5565777 (TATA-binding protein interacting (TIP20) domain-containing protein) in Aedes aegypti

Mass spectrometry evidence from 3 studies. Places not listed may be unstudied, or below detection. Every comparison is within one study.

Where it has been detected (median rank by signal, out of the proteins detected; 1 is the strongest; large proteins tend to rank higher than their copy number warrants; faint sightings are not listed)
  testis (Aedes aegypti with Wolbachia pipientis)  no. 200 of 2400 (1 study)
  embryo (Aedes aegypti with Wolbachia pipientis)  no. 160 of 1000 (1 study)
  Aag-2 cells  no. 360 of 1400 (1 study)
  Aag-2 cells (Aedes aegypti with Chikungunya virus)  no. 360 of 1300 (1 study)
  midgut  no. 790 of 2900 (1 study)